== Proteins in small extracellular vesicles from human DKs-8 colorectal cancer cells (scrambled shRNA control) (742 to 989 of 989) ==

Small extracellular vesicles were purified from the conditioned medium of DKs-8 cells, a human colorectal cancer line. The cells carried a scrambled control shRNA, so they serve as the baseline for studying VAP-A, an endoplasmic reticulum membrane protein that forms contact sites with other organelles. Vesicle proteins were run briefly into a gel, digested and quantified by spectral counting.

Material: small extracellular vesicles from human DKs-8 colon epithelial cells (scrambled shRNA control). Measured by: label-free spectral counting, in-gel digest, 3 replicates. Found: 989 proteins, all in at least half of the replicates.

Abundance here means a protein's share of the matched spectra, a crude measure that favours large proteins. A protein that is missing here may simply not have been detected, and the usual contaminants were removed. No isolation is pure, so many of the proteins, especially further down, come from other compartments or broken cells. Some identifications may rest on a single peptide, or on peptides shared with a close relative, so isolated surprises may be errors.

Elongation factor 1-delta (EEF1D) [P29692]: 0.023%, annotated in: nucleus; Small nuclear ribonucleoprotein Sm D3 (SNRPD3) [P62318]: 0.023%, annotated in: cytoplasm and cytosol; Phospholipid scramblase 3 (PLSCR3) [Q9NRY6]: 0.023%, annotated in: mitochondrion and nucleus; Fumarate hydratase, mitochondrial (FH) [P07954]: 0.023%, annotated in: mitochondrion and cytoplasm; Atlastin-2 (ATL2) [Q8NHH9]: 0.023%, annotated in: endoplasmic reticulum; Claudin domain-containing protein 1 (CLDND1) [Q9NY35]: 0.023%, annotated in: cell junction and tight junction; Protein furry homolog-like (FRYL) [O94915]: 0.023%; PRA1 family protein 3 (ARL6IP5) [O75915]: 0.023%, annotated in: endoplasmic reticulum and cell membrane; Phosphatidylinositol 4-phosphate 5-kinase type-1 alpha (PIP5K1A) [Q99755]: 0.023%, annotated in: cell membrane and cytoplasm; Ras-related protein Rab-13 (RAB13) [P51153]: 0.023%, annotated in: cell membrane and cytoplasmic vesicle membrane; Protein disulfide-isomerase A4 (PDIA4) [P13667]: 0.023%, annotated in: endoplasmic reticulum and melanosome; Nephronectin (NPNT) [Q6UXI9]: 0.023%, annotated in: secreted and extracellular space; Myeloid-associated differentiation marker (MYADM) [Q96S97]: 0.023%, annotated in: membrane; Large ribosomal subunit protein uL2 (RPL8) [P62917]: 0.023%, annotated in: cytoplasm; THO complex subunit 5 (THOC5) [Q13769]: 0.023%, annotated in: nucleus and cytoplasm; Thioredoxin-like protein 1 (TXNL1) [O43396]: 0.023%, annotated in: cytoplasm and nucleus; Alpha-parvin (PARVA) [Q9NVD7]: 0.023%, annotated in: cell junction and focal adhesion; Solute carrier family 2, facilitated glucose transporter member 3 (SLC2A3) [P11169]: 0.023%, annotated in: cell membrane and perikaryon; tRNA (guanine(26)-N(2))-dimethyltransferase (TRMT1) [Q9NXH9]: 0.023%, annotated in: mitochondrion and nucleus; General transcription factor 3C polypeptide 1 (GTF3C1) [H3BU55]: 0.023%; Myelin protein zero-like protein 1 (MPZL1) [O95297]: 0.023%, annotated in: membrane; Excitatory amino acid transporter 1 (SLC1A3) [P43003]: 0.023%, annotated in: cell membrane; Malate dehydrogenase, mitochondrial (MDH2) [P40926]: 0.023%, annotated in: mitochondrion; Syntaxin-4 (STX4) [Q12846]: 0.023%, annotated in: cell membrane and cell projection; Fatty acid-binding protein 5 (FABP5) [Q01469]: 0.023%, annotated in: cytoplasm and nucleus.
AP-3 complex subunit delta-1 (AP3D1) [O14617]: 0.023%, annotated in: cytoplasm and Golgi; Major prion protein (PRNP) [P04156]: 0.023%, annotated in: cell membrane and Golgi; Small nuclear ribonucleoprotein Sm D1 (SNRPD1) [P62314]: 0.023%, annotated in: cytoplasm and cytosol; Dynactin subunit 1 (DCTN1) [Q14203]: 0.023%, annotated in: cytoplasm and cytoskeleton; Poliovirus receptor (PVR) [P15151]: 0.023%, annotated in: cell membrane and secreted; DnaJ homolog subfamily C member 7 (DNAJC7) [Q99615]: 0.023%, annotated in: cytoplasm and nucleus; Phenylalanine--tRNA ligase alpha subunit (FARSA) [Q9Y285]: 0.023%, annotated in: cytoplasm; AP-1 complex subunit gamma-1 (AP1G1) [O43747]: 0.023%, annotated in: Golgi and cytoplasmic vesicle; Serine/threonine-protein kinase 26 (STK26) [Q9P289]: 0.023%, annotated in: cytoplasm and Golgi; Leucine--tRNA ligase, cytoplasmic (LARS1) [Q9P2J5]: 0.023%, annotated in: cytoplasm; Ras-related protein Rab-21 (RAB21) [Q9UL25]: 0.023%, annotated in: endoplasmic reticulum and Golgi; Glycogen phosphorylase, brain form (PYGB) [P11216]: 0.023%, seen in 2 of 3; Disco-interacting protein 2 homolog A (DIP2A) [Q14689]: 0.023%, seen in 2 of 3, annotated in: cell membrane and mitochondrion; Integrin beta-6 (ITGB6) [P18564]: 0.023%, seen in 2 of 3, annotated in: cell membrane and cell junction; Importin-8 (IPO8) [O15397]: 0.02%, seen in 2 of 3, annotated in: cytoplasm and nucleus; 28S rRNA (cytosine(4447)-C(5))-methyltransferase (NOP2) [P46087]: 0.019%, annotated in: nucleus and nucleolus; S-methyl-5'-thioadenosine phosphorylase (MTAP) [Q13126]: 0.019%, annotated in: cytoplasm and nucleus; Small ribosomal subunit protein eS24 (RPS24) [P62847]: 0.019%, annotated in: cytoplasm and nucleus; Interferon gamma receptor 1 (IFNGR1) [P15260]: 0.019%, annotated in: cell membrane; Flotillin-2 (FLOT2) [Q14254]: 0.019%, annotated in: cell membrane and membrane; Zinc finger CCCH-type antiviral protein 1 (ZC3HAV1) [Q7Z2W4]: 0.019%, annotated in: cytoplasm and nucleus; CD99 antigen (CD99) [P14209]: 0.019%, annotated in: membrane; EGF-like repeat and discoidin I-like domain-containing protein 3 (EDIL3) [O43854]: 0.019%, annotated in: secreted; Exosome RNA helicase MTR4 (MTREX) [P42285]: 0.019%, annotated in: nucleus and nucleoplasm; Excitatory amino acid transporter 3 (SLC1A1) [P43005]: 0.019%, annotated in: cell membrane and apical cell membrane.
N-acetylneuraminate-9-phosphate synthase (NANS) [Q9NR45]: 0.019%; Sodium/myo-inositol cotransporter (SLC5A3) [P53794]: 0.019%, annotated in: apical cell membrane and basolateral cell membrane; Actin-related protein 2/3 complex subunit 1A (ARPC1A) [Q92747]: 0.019%, annotated in: cytoplasm and cytoskeleton; Lysosomal acid glucosylceramidase (GBA1) [P04062]: 0.019%, annotated in: lysosome; Copine-8 (CPNE8) [Q86YQ8]: 0.019%; Carbonyl reductase [NADPH] 1 (CBR1) [P16152]: 0.019%, annotated in: cytoplasm; BAR/IMD domain-containing adapter protein 2 (BAIAP2) [Q9UQB8]: 0.019%, annotated in: cytoplasm and membrane; Glutathione reductase, mitochondrial (GSR) [P00390]: 0.019%, annotated in: mitochondrion and cytoplasm; Laminin subunit alpha-3 (LAMA3) [Q16787]: 0.019%, annotated in: secreted and extracellular space; Mannose-1-phosphate guanylyltransferase regulatory subunit alpha (GMPPA) [Q96IJ6]: 0.019%, annotated in: cytoplasm; Phenylalanine--tRNA ligase beta subunit (FARSB) [Q9NSD9]: 0.019%, annotated in: cytoplasm; Structural maintenance of chromosomes protein 1A (SMC1A) [Q14683]: 0.019%, annotated in: nucleus and chromosome; AMP deaminase 2 (AMPD2) [Q01433]: 0.019%; Large ribosomal subunit protein uL15 (RPL27A) [P46776]: 0.019%, annotated in: cytoplasm; Calcium-transporting ATPase type 2C member 1 (ATP2C1) [P98194]: 0.019%, annotated in: Golgi; Asparagine synthetase [glutamine-hydrolyzing] (ASNS) [P08243]: 0.019%; Tetraspanin-9 (TSPAN9) [O75954]: 0.019%, annotated in: membrane; THO complex subunit 6 (THOC6) [Q86W42]: 0.019%, annotated in: nucleus; Basal cell adhesion molecule (BCAM) [P50895]: 0.019%, annotated in: cell membrane; U4/U6 small nuclear ribonucleoprotein Prp4 (PRPF4) [O43172]: 0.019%, annotated in: nucleus; Protocadherin Fat 3 (FAT3) [Q8TDW7]: 0.019%, annotated in: membrane; Casein kinase II subunit alpha (CSNK2A1) [P68400]: 0.019%, annotated in: nucleus; Glucosidase 2 subunit beta (PRKCSH) [P14314]: 0.019%, annotated in: endoplasmic reticulum; Calcium/calmodulin-dependent protein kinase type II subunit delta (CAMK2D) [E9PBG7]: 0.019%; Casein kinase I isoform gamma-3 (CSNK1G3) [Q9Y6M4]: 0.019%, annotated in: cytoplasm.
Protein NDRG1 (NDRG1) [Q92597]: 0.019%, annotated in: cytoplasm and cytosol; Activator of 90 kDa heat shock protein ATPase homolog 1 (AHSA1) [O95433]: 0.019%, annotated in: cytoplasm and cytosol; Anaphase-promoting complex subunit 7 (ANAPC7) [Q9UJX3]: 0.019%, annotated in: cytoplasm and cytoskeleton; 1-phosphatidylinositol 4,5-bisphosphate phosphodiesterase beta-3 (PLCB3) [Q01970]: 0.019%, annotated in: cytoplasm and membrane; PR domain zinc finger protein 15 (PRDM15) [P57071]: 0.019%, annotated in: nucleus; Small ribosomal subunit protein eS27 (RPS27) [P42677]: 0.019%, annotated in: cytoplasm and nucleus; Beta-glucuronidase (GUSB) [P08236]: 0.019%, annotated in: lysosome; HLA class I histocompatibility antigen, A alpha chain (HLA-A) [P04439]: 0.019%, annotated in: cell membrane and endoplasmic reticulum; Quinone oxidoreductase (CRYZ) [Q08257]: 0.019%, annotated in: cytoplasm; Vesicle-associated membrane protein 2 (VAMP2) [P63027]: 0.019%, annotated in: cytoplasmic vesicle and secretory vesicle; Prohibitin-2 (PHB2) [Q99623]: 0.019%, annotated in: mitochondrion and cytoplasm; Acetyl-CoA acetyltransferase, cytosolic (ACAT2) [Q9BWD1]: 0.019%, annotated in: cytoplasm and cytosol; NEDD8-activating enzyme E1 catalytic subunit (UBA3) [Q8TBC4]: 0.019%; Membrane cofactor protein (CD46) [P15529]: 0.019%, annotated in: cytoplasmic vesicle and secretory vesicle; Importin-4 (IPO4) [Q8TEX9]: 0.019%, annotated in: cytoplasm and nucleus; DNA replication licensing factor MCM7 (MCM7) [P33993]: 0.019%, annotated in: nucleus and chromosome; Heterogeneous nuclear ribonucleoprotein H (HNRNPH1) [P31943]: 0.019%, annotated in: nucleus and nucleoplasm; Large ribosomal subunit protein uL22 (RPL17) [P18621]: 0.019%, annotated in: cytoplasm; gi|24234699: 0.019%, seen in 2 of 3; Prolow-density lipoprotein receptor-related protein 1 (LRP1) [Q07954]: 0.019%, annotated in: cell membrane and membrane; Developmentally-regulated GTP-binding protein 1 (DRG1) [Q9Y295]: 0.019%, annotated in: nucleus and cytoplasm; Podocalyxin (PODXL) [O00592]: 0.019%, annotated in: apical cell membrane and cell projection; Cell division cycle protein 23 homolog (CDC23) [Q9UJX2]: 0.019%; Sortilin-related receptor (SORL1) [Q92673]: 0.019%, seen in 2 of 3, annotated in: Golgi and endosome membrane; gi|181402: 0.019%, seen in 2 of 3.
Damage-control phosphatase ARMT1 (ARMT1) [Q9H993]: 0.019%, seen in 2 of 3; Replication protein A 70 kDa DNA-binding subunit (RPA1) [P27694]: 0.016%, seen in 2 of 3, annotated in: nucleus and pml body; Plexin-A1 (PLXNA1) [Q9UIW2]: 0.016%, seen in 2 of 3, annotated in: cell membrane; Protein piccolo (PCLO) [Q9Y6V0]: 0.016%, seen in 2 of 3, annotated in: presynaptic active zone; Syndecan-4 (SDC4) [P31431]: 0.016%, seen in 2 of 3, annotated in: membrane and secreted; Importin subunit alpha-4 (KPNA3) [O00505]: 0.016%, seen in 2 of 3, annotated in: cytoplasm and nucleus; Casein kinase I isoform alpha (CSNK1A1) [P48729]: 0.016%, seen in 2 of 3, annotated in: cytoplasm and cytoskeleton; ADP/ATP translocase 3 (SLC25A6) [P12236]: 0.016%, annotated in: mitochondrion and membrane; Glyoxalase domain-containing protein 4 (GLOD4) [I3L3Q4]: 0.016%; Protein kinase C and casein kinase substrate in neurons protein 2 (PACSIN2) [Q9UNF0]: 0.016%, annotated in: cytoplasm and cytoskeleton; Scaffold protein ILK (ILK) [Q13418]: 0.016%, annotated in: cell junction and focal adhesion; LanC-like protein 2 (LANCL2) [Q9NS86]: 0.016%, annotated in: nucleus and cytoplasm; Large ribosomal subunit protein eL19 (RPL19) [P84098]: 0.016%, annotated in: cytoplasm; DNA-directed RNA polymerases I and III subunit RPAC1 (POLR1C) [O15160]: 0.016%, annotated in: nucleus and nucleolus; Structural maintenance of chromosomes protein 2 (SMC2) [O95347]: 0.016%, annotated in: nucleus and cytoplasm; Tight junction protein 2 (TJP2) [Q9UDY2]: 0.016%, annotated in: cell junction and adherens junction; Dystroglycan 1 (DAG1) [Q14118]: 0.016%, annotated in: secreted and extracellular space; Cleavage and polyadenylation specificity factor subunit 1 (CPSF1) [Q10570]: 0.016%, annotated in: nucleus and nucleoplasm; Na(+)/H(+) exchange regulatory cofactor NHE-RF1 (NHERF1) [O14745]: 0.016%, annotated in: cytoplasm and apical cell membrane; Proteasome activator complex subunit 2 (PSME2) [Q9UL46]: 0.016%; Vacuolar protein sorting-associated protein 4B (VPS4B) [O75351]: 0.016%, annotated in: late endosome membrane; Acetyl-CoA carboxylase 1 (ACACA) [Q13085]: 0.016%, annotated in: cytoplasm and cytosol; E3 ubiquitin-protein transferase MAEA (MAEA) [Q7L5Y9]: 0.016%, annotated in: cytoplasm and nucleus; Exportin-4 (XPO4) [Q9C0E2]: 0.016%, annotated in: cytoplasm and nucleus; Bone morphogenetic protein 4 (BMP4) [P12644]: 0.016%, annotated in: secreted and extracellular space.
Heterogeneous nuclear ribonucleoprotein A1 (HNRNPA1) [P09651]: 0.016%, annotated in: nucleus and cytoplasm; Afadin (AFDN) [P55196]: 0.015%, seen in 2 of 3, annotated in: cell junction and adherens junction; Staphylococcal nuclease domain-containing protein 1 (SND1) [Q7KZF4]: 0.015%, seen in 2 of 3, annotated in: cytoplasm and nucleus; Myosin light polypeptide 6 (MYL6) [P60660]: 0.015%, seen in 2 of 3; Thioredoxin (TXN) [P10599]: 0.015%, annotated in: nucleus and cytoplasm; Platelet-activating factor acetylhydrolase IB subunit alpha2 (PAFAH1B2) [P68402]: 0.015%, annotated in: cytoplasm; Large ribosomal subunit protein eL29 (RPL29) [P47914]: 0.015%, annotated in: cytoplasm; Large ribosomal subunit protein eL20 (RPL18A) [Q02543]: 0.015%, annotated in: cytoplasm; DNA replication licensing factor MCM6 (MCM6) [Q14566]: 0.015%, annotated in: nucleus and chromosome; N-terminal Xaa-Pro-Lys N-methyltransferase 1 (NTMT1) [Q9BV86]: 0.015%, annotated in: nucleus; Fibrous sheath-interacting protein 2 (FSIP2) [Q5CZC0]: 0.015%; Rho GDP-dissociation inhibitor 1 (ARHGDIA) [P52565]: 0.015%, annotated in: cytoplasm; ERO1-like protein alpha (ERO1A) [Q96HE7]: 0.015%, annotated in: endoplasmic reticulum and Golgi; Sodium- and chloride-dependent taurine transporter (SLC6A6) [P31641]: 0.015%, annotated in: cell membrane; Tubulin gamma-1 chain (TUBG1) [P23258]: 0.015%, annotated in: cytoplasm and cytoskeleton; Y+L amino acid transporter 2 (SLC7A6) [Q92536]: 0.015%, annotated in: cell membrane; Receptor expression-enhancing protein 5 (REEP5) [Q00765]: 0.015%, annotated in: endoplasmic reticulum and sarcoplasmic reticulum membrane; Stress-70 protein, mitochondrial (HSPA9) [P38646]: 0.015%, annotated in: mitochondrion and nucleus; Lipopolysaccharide-responsive and beige-like anchor protein (LRBA) [P50851]: 0.015%, annotated in: cell membrane and endoplasmic reticulum; NACHT domain- and WD repeat-containing protein 1 (NWD1) [Q149M9]: 0.015%, annotated in: cytoplasm and cytosol; Actin-related protein 2/3 complex subunit 4 (ARPC4) [P59998]: 0.015%, annotated in: cytoplasm and cytoskeleton; Eukaryotic translation initiation factor 5 (EIF5) [P55010]: 0.015%, annotated in: cytoplasm; Apolipoprotein E (APOE) [P02649]: 0.015%, annotated in: secreted and extracellular space; Pachytene checkpoint protein 2 homolog (TRIP13) [Q15645]: 0.015%; Prostaglandin E synthase 3 (PTGES3) [Q15185]: 0.015%, annotated in: cytoplasm.
Oxidized low-density lipoprotein receptor 1 (OLR1) [P78380]: 0.015%, annotated in: cell membrane and membrane raft; Proteasome activator complex subunit 1 (PSME1) [Q06323]: 0.015%; Macrophage-stimulating protein receptor (MST1R) [Q04912]: 0.015%, annotated in: membrane; Cytoskeleton-associated protein 5 (CKAP5) [Q14008]: 0.015%, annotated in: cytoplasm and cytoskeleton; Proteasome subunit beta type-10 (PSMB10) [P40306]: 0.015%, annotated in: cytoplasm and nucleus; Syntaxin-3 (STX3) [Q13277]: 0.015%, annotated in: apical cell membrane and nucleus; E1A-binding protein p400 (EP400) [Q96L91]: 0.015%, annotated in: nucleus; Ubiquitin-conjugating enzyme E2 D3 (UBE2D3) [P61077]: 0.015%, annotated in: cell membrane and endosome membrane; Guanine nucleotide-binding protein-like 1 (GNL1) [P36915]: 0.015%; gi|27497565: 0.015%; Cochlin (COCH) [O43405]: 0.015%, annotated in: secreted and extracellular space; Elongation factor Tu, mitochondrial (TUFM) [P49411]: 0.015%, annotated in: mitochondrion; NADPH--cytochrome P450 reductase (POR) [P16435]: 0.015%, annotated in: endoplasmic reticulum; TBC1 domain family member 10B (TBC1D10B) [Q4KMP7]: 0.015%, annotated in: cytoplasm and cell membrane; Serine incorporator 1 (SERINC1) [Q9NRX5]: 0.015%, annotated in: endoplasmic reticulum; Actin-related protein 2/3 complex subunit 3 (ARPC3) [O15145]: 0.015%, annotated in: cytoplasm and cytoskeleton; Kinesin light chain 1 (KLC1) [E7EVH7]: 0.015%; SLIT-ROBO Rho GTPase-activating protein 2 (SRGAP2) [O75044]: 0.015%, annotated in: cell membrane and cell projection; General vesicular transport factor p115 (USO1) [O60763]: 0.015%, annotated in: cytoplasm and cytosol; MMS19 nucleotide excision repair protein homolog (MMS19) [Q96T76]: 0.015%, seen in 2 of 3, annotated in: nucleus and cytoplasm; Cullin-5 (CUL5) [Q93034]: 0.015%, seen in 2 of 3, annotated in: nucleus; DnaJ homolog subfamily B member 1 (DNAJB1) [P25685]: 0.015%, seen in 2 of 3, annotated in: cytoplasm and nucleus; Utrophin (UTRN) [P46939]: 0.015%, seen in 2 of 3, annotated in: postsynaptic cell membrane and cytoplasm; Aldehyde dehydrogenase, dimeric NADP-preferring (ALDH3A1) [P30838]: 0.015%, seen in 2 of 3, annotated in: cytoplasm; Tight junction protein 1 (TJP1) [Q07157]: 0.015%, seen in 2 of 3, annotated in: cell membrane and cell junction.
ATP-binding cassette sub-family F member 1 (ABCF1) [Q8NE71]: 0.015%, seen in 2 of 3, annotated in: cytoplasm and nucleus; Small ribosomal subunit protein eS12 (RPS12) [P25398]: 0.012%, seen in 2 of 3, annotated in: cytoplasm and nucleus; Metastasis-associated in colon cancer protein 1 (MACC1) [Q6ZN28]: 0.012%, seen in 2 of 3, annotated in: cytoplasm and nucleus; Tissue alpha-L-fucosidase (FUCA1) [P04066]: 0.012%, seen in 2 of 3, annotated in: lysosome; Serine/threonine-protein kinase SMG1 (SMG1) [Q96Q15]: 0.012%, seen in 2 of 3, annotated in: nucleus and cytoplasm; Long-chain fatty acid transport protein 2 (SLC27A2) [O14975]: 0.012%, seen in 2 of 3, annotated in: endoplasmic reticulum and peroxisome; Ribosome quality control complex subunit NEMF (NEMF) [O60524]: 0.012%, seen in 2 of 3, annotated in: cytoplasm and cytosol; WD repeat-containing protein 48 (WDR48) [Q8TAF3]: 0.012%, seen in 2 of 3, annotated in: nucleus and cytoplasm; Vacuolar protein sorting-associated protein 26A (VPS26A) [O75436]: 0.012%, seen in 2 of 3, annotated in: cytoplasm and endosome membrane; Tissue-type plasminogen activator (PLAT) [P00750]: 0.012%, seen in 2 of 3, annotated in: secreted and extracellular space; CCR4-NOT transcription complex subunit 1 (CNOT1) [A5YKK6]: 0.012%, seen in 2 of 3, annotated in: cytoplasm and p-body; Glucosamine 6-phosphate N-acetyltransferase (GNPNAT1) [Q96EK6]: 0.012%, seen in 2 of 3, annotated in: Golgi and endosome membrane; Zinc finger ZZ-type and EF-hand domain-containing protein 1 (ZZEF1) [O43149]: 0.012%, seen in 2 of 3; Leucine-rich repeat flightless-interacting protein 1 (LRRFIP1) [Q32MZ4]: 0.012%, seen in 2 of 3, annotated in: nucleus and cytoplasm; S-adenosylmethionine synthase isoform type-2 (MAT2A) [P31153]: 0.012%, seen in 2 of 3; Sodium-dependent phosphate transporter 1 (SLC20A1) [Q8WUM9]: 0.012%, seen in 2 of 3, annotated in: cell membrane; Uridine 5'-monophosphate synthase (UMPS) [P11172]: 0.012%, seen in 2 of 3; Taste receptor type 2 member 50 (TAS2R50) [P59544]: 0.012%, seen in 2 of 3, annotated in: membrane; Lupus La protein (SSB) [P05455]: 0.012%, seen in 2 of 3, annotated in: nucleus; Cleavage stimulation factor subunit 3 (CSTF3) [Q12996]: 0.012%, seen in 2 of 3, annotated in: nucleus; Neuronal migration protein doublecortin (DCX) [O43602]: 0.012%, seen in 2 of 3, annotated in: cytoplasm and cell projection; Xaa-Pro dipeptidase (PEPD) [P12955]: 0.012%, seen in 2 of 3; Pre-mRNA-splicing factor CWC25 homolog (CWC25) [Q9NXE8]: 0.012%, seen in 2 of 3, annotated in: nucleus; Actin-related protein 2/3 complex subunit 2 (ARPC2) [O15144]: 0.012%, seen in 2 of 3, annotated in: cytoplasm and cytoskeleton; Tripartite motif-containing protein 29 (TRIM29) [Q14134]: 0.012%, seen in 2 of 3, annotated in: cytoplasm and lysosome.
Tyrosine-protein phosphatase non-receptor type 23 (PTPN23) [Q9H3S7]: 0.012%, seen in 2 of 3, annotated in: nucleus and cytoplasm; Nucleolar transcription factor 1 (UBTF) [P17480]: 0.012%, annotated in: nucleus and nucleolus; Ceruloplasmin (CP) [P00450]: 0.012%, annotated in: secreted; Protein EFR3 homolog A (EFR3A) [Q14156]: 0.012%, annotated in: cell membrane and cytoplasm; Methionine adenosyltransferase 2 subunit beta (MAT2B) [Q9NZL9]: 0.012%; Heterogeneous nuclear ribonucleoprotein D0 (HNRNPD) [Q14103]: 0.012%, annotated in: nucleus and cytoplasm; AP-3 complex subunit beta-1 (AP3B1) [O00203]: 0.012%, annotated in: cytoplasmic vesicle and clathrin-coated vesicle membrane; Reticulon-3 (RTN3) [O95197]: 0.012%, annotated in: endoplasmic reticulum and Golgi; Inositol 1,4,5-trisphosphate-gated calcium channel ITPR3 (ITPR3) [Q14573]: 0.012%, annotated in: endoplasmic reticulum and cytoplasmic vesicle; Synaptophysin-like protein 1 (SYPL1) [Q16563]: 0.012%, annotated in: cytoplasmic vesicle membrane and melanosome; Biliverdin reductase A (BLVRA) [P53004]: 0.012%, annotated in: cytoplasm and cytosol; Histidine--tRNA ligase, cytoplasmic (HARS1) [P12081]: 0.012%, annotated in: cytoplasm; N(G),N(G)-dimethylarginine dimethylaminohydrolase 1 (DDAH1) [O94760]: 0.012%; A disintegrin and metalloproteinase with thrombospondin motifs 1 (ADAMTS1) [Q9UHI8]: 0.012%, annotated in: secreted and extracellular space; Armadillo repeat-containing protein 8 (ARMC8) [Q8IUR7]: 0.012%, annotated in: nucleus and cytoplasm; COP9 signalosome complex subunit 7a (COPS7A) [Q9UBW8]: 0.012%, annotated in: cytoplasm and nucleus; Alpha-soluble NSF attachment protein (NAPA) [P54920]: 0.012%, annotated in: cell membrane; RNA helicase aquarius (AQR) [O60306]: 0.012%, annotated in: nucleus and nucleoplasm; Protein PALS1 (PALS1) [Q8N3R9]: 0.012%, annotated in: Golgi and cell membrane; H/ACA ribonucleoprotein complex subunit DKC1 (DKC1) [O60832]: 0.012%, annotated in: nucleus and nucleolus; Nucleolin (NCL) [P19338]: 0.012%, annotated in: nucleus and nucleolus; Sorbitol dehydrogenase (SORD) [Q00796]: 0.011%, seen in 2 of 3, annotated in: mitochondrion and cell projection; Serine/threonine-protein kinase OSR1 (OXSR1) [O95747]: 0.011%, seen in 2 of 3, annotated in: cytoplasm; Phosphatidylinositol 3-kinase regulatory subunit alpha (PIK3R1) [P27986]: 0.011%, seen in 2 of 3; Ribonucleoside-diphosphate reductase subunit M2 (RRM2) [P31350]: 0.011%, seen in 2 of 3, annotated in: cytoplasm and nucleus.
Complement C3 (C3) [P01024]: 0.011%, seen in 2 of 3, annotated in: secreted and cell surface; eIF5-mimic protein 1 (BZW2) [Q9Y6E2]: 0.011%, seen in 2 of 3, annotated in: cytoplasm; Netrin-4 (NTN4) [Q9HB63]: 0.011%, seen in 2 of 3, annotated in: secreted and extracellular space; ATP-binding cassette sub-family C member 4 (ABCC4) [O15439]: 0.011%, seen in 2 of 3, annotated in: basolateral cell membrane and apical cell membrane; Dipeptidyl peptidase 3 (DPP3) [Q9NY33]: 0.011%, seen in 2 of 3, annotated in: cytoplasm and cytosol; RNA-binding protein RO60 (RO60) [P10155]: 0.011%, seen in 2 of 3, annotated in: cytoplasm; Cystathionine gamma-lyase (CTH) [P32929]: 0.011%, seen in 2 of 3, annotated in: cytoplasm; Lysine-specific histone demethylase 1A (KDM1A) [O60341]: 0.011%, seen in 2 of 3, annotated in: nucleus and chromosome; Slit homolog 2 protein (SLIT2) [O94813]: 0.011%, seen in 2 of 3, annotated in: secreted; ATP-dependent RNA helicase DDX25 (DDX25) [H0YD26]: 0.011%, seen in 2 of 3; Rap1 GTPase-GDP dissociation stimulator 1 (RAP1GDS1) [P52306]: 0.011%, seen in 2 of 3, annotated in: cytoplasm and cytosol; Microtubule-associated protein 1B (MAP1B) [P46821]: 0.011%, seen in 2 of 3, annotated in: cytoplasm and cytoskeleton; Integrator complex subunit 3 (INTS3) [Q68E01]: 0.011%, seen in 2 of 3, annotated in: nucleus and cytoplasm; DNA replication licensing factor MCM3 (MCM3) [P25205]: 0.011%, seen in 2 of 3, annotated in: nucleus and chromosome; Calpain-7 (CAPN7) [Q9Y6W3]: 0.011%, seen in 2 of 3, annotated in: nucleus; Synaptosomal-associated protein 23 (SNAP23) [O00161]: 0.011%, seen in 2 of 3, annotated in: cell membrane and synapse; Neurobeachin-like protein 1 (NBEAL1) [Q6ZS30]: 0.011%, seen in 2 of 3; Kinesin-like protein KIF14 (KIF14) [Q15058]: 0.011%, seen in 2 of 3, annotated in: nucleus and cytoplasm; Proteolipid protein 2 (PLP2) [Q04941]: 0.011%, seen in 2 of 3, annotated in: membrane; Probable cation-transporting ATPase 13A5 (ATP13A5) [Q4VNC0]: 0.011%, seen in 2 of 3, annotated in: membrane; Unconventional myosin-Va (MYO5A) [Q9Y4I1]: 0.011%, seen in 2 of 3; N-acylneuraminate cytidylyltransferase (CMAS) [Q8NFW8]: 0.011%, seen in 2 of 3, annotated in: nucleus; Exportin-T (XPOT) [O43592]: 0.011%, seen in 2 of 3, annotated in: nucleus and cytoplasm.